## Tmem178b (Transmembrane protein 178B), Mus musculus

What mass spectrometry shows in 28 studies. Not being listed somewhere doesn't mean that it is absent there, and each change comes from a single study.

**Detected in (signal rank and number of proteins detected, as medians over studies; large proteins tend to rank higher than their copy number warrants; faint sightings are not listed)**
• hippocampal neurons: rank 2000 of 7300 (2 studies, 2000 to 2100)
• cerebral cortex: rank 2600 of 7200 (3 studies, 2400 to 5200)
• nucleus accumbens: rank 2500 of 5400 (1 study)
• brain: rank 3100 of 6600 (11 studies, middle half 2500 to 3600)
• hippocampus: rank 3200 of 6700 (9 studies, middle half 2400 to 4600)
• cultured hippocampal neurons: rank 2900 of 4400 (1 study)
• prefrontal cortex: rank 4300 of 6400 (1 study)
• striatum: rank 5200 of 7800 (1 study)

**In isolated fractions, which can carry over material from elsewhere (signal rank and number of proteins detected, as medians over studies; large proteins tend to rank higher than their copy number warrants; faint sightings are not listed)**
• cortical neuron neurites, neurites: rank 1100 of 4500 (1 study)

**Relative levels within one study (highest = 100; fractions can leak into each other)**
• cerebral cortex 100, hippocampus 76, cerebellum 49

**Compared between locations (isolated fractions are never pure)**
• kidney vs brain — Mus musculus — 8.9x lower (n=2)
• liver vs brain — Mus musculus — 9x lower (n=2)